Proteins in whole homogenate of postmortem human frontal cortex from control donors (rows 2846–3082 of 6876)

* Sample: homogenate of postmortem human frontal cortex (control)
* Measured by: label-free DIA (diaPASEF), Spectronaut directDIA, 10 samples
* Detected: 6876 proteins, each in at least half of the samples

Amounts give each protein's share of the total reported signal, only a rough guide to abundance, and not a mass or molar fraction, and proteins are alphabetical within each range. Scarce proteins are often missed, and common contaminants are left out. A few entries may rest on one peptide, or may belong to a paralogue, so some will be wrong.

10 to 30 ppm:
* A2ML1 – Alpha-2-macroglobulin-like protein 1
* ACSBG1 – Long-chain-fatty-acid--CoA ligase ACSBG1
* ACY1 – Aminoacylase-1
* ADAM11 – Disintegrin and metalloproteinase domain-containing protein 11
* ADAR – Double-stranded RNA-specific adenosine deaminase
* ADHFE1 – Hydroxyacid-oxoacid transhydrogenase, mitochondrial
* ADNP – Activity-dependent neuroprotector homeobox protein
* AGO3 – Protein argonaute-3
* AHNAK2 – Protein AHNAK2
* AIFM3 – Apoptosis-inducing factor 3
* AK2 – Adenylate kinase 2, mitochondrial
* AMZ2 – Archaemetzincin-2
* ANLN – Anillin
* ANXA10 – Annexin A10
* APBA2 – Amyloid-beta A4 precursor protein-binding family A member 2
* ARHGAP44 – Rho GTPase-activating protein 44
* AVL9 – Late secretory pathway protein AVL9 homolog
* BAG5 – BAG family molecular chaperone regulator 5
* BBLN – Bublin coiled-coil protein
* BCAP29 – B-cell receptor-associated protein 29
* BIN3 – Bridging integrator 3
* BLOC1S1 – Biogenesis of lysosome-related organelles complex 1 subunit 1
* BUD31 – Protein BUD31 homolog
* C4B – Complement C4-B
* C6orf136 – Uncharacterized protein C6orf136
* C8G – Complement component C8 gamma chain
* CBL – E3 ubiquitin-protein ligase CBL
* CC2D1B – Coiled-coil and C2 domain-containing protein 1B
* CCAR1 – Cell division cycle and apoptosis regulator protein 1
* CCDC177 – Coiled-coil domain-containing protein 177
* CCDC92 – Coiled-coil domain-containing protein 92
* CDC42EP1 – Cdc42 effector protein 1
* CDH2 – Cadherin-2
* CDIP1 – Cell death-inducing p53-target protein 1
* CDK2AP1/CDK2AP2 – Cyclin-dependent kinase 2-associated protein 1
* CEP170B – Centrosomal protein of 170 kDa protein B
* CEP41 – Centrosomal protein of 41 kDa
* CEP70 – Centrosomal protein of 70 kDa
* CFAP20 – Cilia- and flagella-associated protein 20
* CHCHD7 – Coiled-coil-helix-coiled-coil-helix domain-containing protein 7
* CHGA – Chromogranin-A
* CHI3L1 – Chitinase-3-like protein 1
* CKM – Creatine kinase M-type
* COMMD1 – COMM domain-containing protein 1
* COPB1 – Coatomer subunit beta
* COQ6 – Ubiquinone biosynthesis monooxygenase COQ6, mitochondrial
* CSK – Tyrosine-protein kinase CSK
* DAAM1 – Disheveled-associated activator of morphogenesis 1
* DDHD2 – Triacylglycerol hydrolase DDHD2
* DENND10 – DENN domain-containing protein 10
* DIS3L2 – DIS3-like exonuclease 2
* DNAH2 – Dynein axonemal heavy chain 2
* DNAJB11 – DnaJ homolog subfamily B member 11
* DRG2 – Developmentally-regulated GTP-binding protein 2
* EGLN1 – Egl nine homolog 1
* EIF1 – Eukaryotic translation initiation factor 1
* ELAC2 – Zinc phosphodiesterase ELAC protein 2
* ELANE – Neutrophil elastase
* ELOC – Elongin-C
* EMC2 – ER membrane protein complex subunit 2
* EPHB1 – Ephrin type-B receptor 1
* EPM2AIP1 – EPM2A-interacting protein 1
* ERO1B – ERO1-like protein beta
* EXOC2 – Exocyst complex component 2
* F8A1 – 40-kDa huntingtin-associated protein
* FADS2 – Acyl-CoA 6-desaturase
* FAM171B – Protein FAM171B
* FAM81A – Protein FAM81A
* FNTA – Protein farnesyltransferase/geranylgeranyltransferase type-1 subunit alpha
* FRRS1L – DOMON domain-containing protein FRRS1L
* GAK – Cyclin-G-associated kinase
* GAN – Gigaxonin
* GATB – Glutamyl-tRNA(Gln) amidotransferase subunit B, mitochondrial
* GGA1 – ADP-ribosylation factor-binding protein GGA1
* GLG1 – Golgi apparatus protein 1
* GNA14 – Guanine nucleotide-binding protein subunit alpha-14
* GNG4 – Guanine nucleotide-binding protein G(I)/G(S)/G(O) subunit gamma-4
* GPCPD1 – Glycerophosphocholine phosphodiesterase GPCPD1
* GPD2 – Glycerol-3-phosphate dehydrogenase, mitochondrial
* HARS2 – Histidine--tRNA ligase, mitochondrial
* HBE1 – Hemoglobin subunit epsilon
* HCN2 – Potassium/sodium hyperpolarization-activated cyclic nucleotide-gated channel 2
* HDAC6 – Protein deacetylase HDAC6
* HDLBP – Vigilin
* HERC4 – Probable E3 ubiquitin-protein ligase HERC4
* HIF1AN – Hypoxia-inducible factor 1-alpha inhibitor
* HLA-A – HLA class I histocompatibility antigen, A alpha chain
* IARS2 – Isoleucine--tRNA ligase, mitochondrial
* IGBP1 – Immunoglobulin-binding protein 1
* IGHV3-15 – Immunoglobulin heavy variable 3-15
* IGHV3-9/IGHV3-43D – Immunoglobulin heavy variable 3-9
* IGHV4-28 – Immunoglobulin heavy variable 4-28
* IQSEC2 – IQ motif and SEC7 domain-containing protein 2
* ITGB8 – Integrin beta-8
* ITIH4 – Inter-alpha-trypsin inhibitor heavy chain H4
* JAM3 – Junctional adhesion molecule C
* JPT1 – Jupiter microtubule associated homolog 1
* KIAA1671 – Uncharacterized protein KIAA1671
* KIF3A – Kinesin-like protein KIF3A
* KNG1 – Kininogen-1
* KTN1 – Kinectin
* LARP1B – La-related protein 1B
* LMAN2 – Vesicular integral-membrane protein VIP36
* LMCD1 – LIM and cysteine-rich domains protein 1
* LSM8 – U6 snRNA-associated Sm-like protein LSm8
* LYRM2 – LYR motif-containing protein 2
* LYSMD1 – LysM and putative peptidoglycan-binding domain-containing protein 1
* MAOA – Amine oxidase [flavin-containing] A
* MIEN1 – Migration and invasion enhancer 1
* MNDA – Myeloid cell nuclear differentiation antigen
* MOB2 – MOB kinase activator 2
* MOCS1 – Molybdenum cofactor biosynthesis protein 1
* MRPL12 – Large ribosomal subunit protein bL12m
* MRPL37 – Large ribosomal subunit protein mL37
* MRPS27 – Small ribosomal subunit protein mS27
* MRPS31 – Small ribosomal subunit protein mS31
* MRPS5 – Small ribosomal subunit protein uS5m
* MTCH1 – Mitochondrial carrier homolog 1
* MTHFD1L – Monofunctional C1-tetrahydrofolate synthase, mitochondrial
* MTM1 – Myotubularin
* MTX2 – Metaxin-2
* MVB12B – Multivesicular body subunit 12B
* NAA25 – N-alpha-acetyltransferase 25, NatB auxiliary subunit
* NAA30 – N-alpha-acetyltransferase 30
* NAA35 – N-alpha-acetyltransferase 35, NatC auxiliary subunit
* NAMPT – Nicotinamide phosphoribosyltransferase
* NCBP2 – Nuclear cap-binding protein subunit 2
* NCEH1 – Neutral cholesterol ester hydrolase 1
* NCKIPSD – NCK-interacting protein with SH3 domain
* NDUFAF5 – Arginine-hydroxylase NDUFAF5, mitochondrial
* NDUFAF8 – NADH dehydrogenase [ubiquinone] 1 alpha subcomplex assembly factor 8
* NDUFB4 – NADH dehydrogenase [ubiquinone] 1 beta subcomplex subunit 4
* NECTIN1 – Nectin-1
* NENF – Neudesin
* NHLRC2 – NHL repeat-containing protein 2
* NPY – Pro-neuropeptide Y
* NRBP2 – Nuclear receptor-binding protein 2
* NUCB1 – Nucleobindin-1
* OPHN1 – Oligophrenin-1
* OSTF1 – Osteoclast-stimulating factor 1
* PAM – Peptidyl-glycine alpha-amidating monooxygenase
* PCP4L1 – Purkinje cell protein 4-like protein 1
* PCSK1 – Neuroendocrine convertase 1
* PCYT1A – Choline-phosphate cytidylyltransferase A
* PDCD4 – Programmed cell death protein 4
* PDE2A – cGMP-dependent 3',5'-cyclic phosphodiesterase
* PDPR – Pyruvate dehydrogenase phosphatase regulatory subunit, mitochondrial
* PDZD11 – PDZ domain-containing protein 11
* PGRMC1 – Membrane-associated progesterone receptor component 1
* PICK1 – PRKCA-binding protein
* PLCD3 – 1-phosphatidylinositol 4,5-bisphosphate phosphodiesterase delta-3
* PLCXD3 – PI-PLC X domain-containing protein 3
* PLLP – Plasmolipin
* PLXNB2 – Plexin-B2
* PNMA8B – Paraneoplastic antigen-like protein 8B
* PPP2R2C – Serine/threonine-protein phosphatase 2A 55 kDa regulatory subunit B gamma isoform
* PPP6C – Serine/threonine-protein phosphatase 6 catalytic subunit
* PRKAR1B – cAMP-dependent protein kinase type I-beta regulatory subunit
* PRMT8 – Protein arginine N-methyltransferase 8
* PSMB8 – Proteasome subunit beta type-8
* PTK2B – Protein-tyrosine kinase 2-beta
* PTPMT1 – Phosphatidylglycerophosphatase and protein-tyrosine phosphatase 1
* PTPN3 – Tyrosine-protein phosphatase non-receptor type 3
* PTPRF – Receptor-type tyrosine-protein phosphatase F
* PUF60 – Poly(U)-binding-splicing factor PUF60
* RAB27A – Ras-related protein Rab-27A
* RAB3B – Ras-related protein Rab-3B
* RAB8A – Ras-related protein Rab-8A
* RABIF – Guanine nucleotide exchange factor MSS4
* RANBP9 – Ran-binding protein 9
* RBBP9 – Serine hydrolase RBBP9
* RBM14 – RNA-binding protein 14
* RBM17 – Splicing factor 45
* RBSN – Rabenosyn-5
* RCAN1 – Calcipressin-1
* RECQL – ATP-dependent DNA helicase Q1
* RELL2 – RELT-like protein 2
* RNF123 – E3 ubiquitin-protein ligase RNF123
* RPAP3 – RNA polymerase II-associated protein 3
* RPS27L – Ribosomal protein eS27-like
* RRAS2 – Ras-related protein R-Ras2
* RRM2B – Ribonucleoside-diphosphate reductase subunit M2 B
* RRP9 – U3 small nucleolar RNA-interacting protein 2
* RUNDC3A – RUN domain-containing protein 3A
* RUSF1 – RUS family member 1
* SACM1L – Phosphatidylinositol-3-phosphatase SAC1
* SAE1 – SUMO-activating enzyme subunit 1
* SAFB – Scaffold attachment factor B1
* SARNP – SAP domain-containing ribonucleoprotein
* SCFD2 – Sec1 family domain-containing protein 2
* SCLY – Selenocysteine lyase
* SCN2A – Sodium channel protein type 2 subunit alpha
* SDC4 – Syndecan-4
* SELENOH – Selenoprotein H
* SGSM1 – Small G protein signaling modulator 1
* SLC39A10 – Zinc transporter ZIP10
* SLTM – SAFB-like transcription modulator
* SMIM18 – Small integral membrane protein 18
* SMPD1 – Sphingomyelin phosphodiesterase
* SOD3 – Extracellular superoxide dismutase [Cu-Zn]
* SORBS3 – Vinexin
* SP9 – Transcription factor Sp9
* STAMBPL1 – AMSH-like protease
* STK11 – Serine/threonine-protein kinase STK11
* STK32C – Serine/threonine-protein kinase 32C
* SUPT4H1 – Transcription elongation factor SPT4
* SUPT5H – Transcription elongation factor SPT5
* SYT3 – Synaptotagmin-3
* TAFA2 – Chemokine-like protein TAFA-2
* TCERG1 – Transcription elongation regulator 1
* TGFBI – Transforming growth factor-beta-induced protein ig-h3
* THOC5 – THO complex subunit 5
* TIA1 – Cytotoxic granule associated RNA binding protein TIA1
* TIAM2 – Rho guanine nucleotide exchange factor TIAM2
* TMEM50A – Transmembrane protein 50A
* TRMT10C – tRNA methyltransferase 10 homolog C
* TRNT1 – CCA tRNA nucleotidyltransferase 1, mitochondrial
* TSC2 – Tuberin
* TSC22D4 – TSC22 domain family protein 4
* U2AF2 – Splicing factor U2AF 65 kDa subunit
* U2SURP – U2 snRNP-associated SURP motif-containing protein
* UAP1 – UDP-N-acetylhexosamine pyrophosphorylase
* UBE2Q2 – Ubiquitin-conjugating enzyme E2 Q2
* UBE3B – Ubiquitin-protein ligase E3B
* UBR1 – E3 ubiquitin-protein ligase UBR1
* UQCRH – Cytochrome b-c1 complex subunit 6, mitochondrial
* USP24 – Ubiquitin carboxyl-terminal hydrolase 24
* VPS11 – Vacuolar protein sorting-associated protein 11 homolog
* VPS35L – VPS35 endosomal protein-sorting factor-like
* VPS36 – Vacuolar protein-sorting-associated protein 36
* VPS4B – Vacuolar protein sorting-associated protein 4B
* WASF2 – Actin-binding protein WASF2
* WASHC4 – WASH complex subunit 4
* WDR45B – WD repeat domain phosphoinositide-interacting protein 3
* ZFPL1 – Zinc finger protein-like 1
* ZFYVE19 – Abscission/NoCut checkpoint regulator
* ZNF815P – Putative protein ZNF815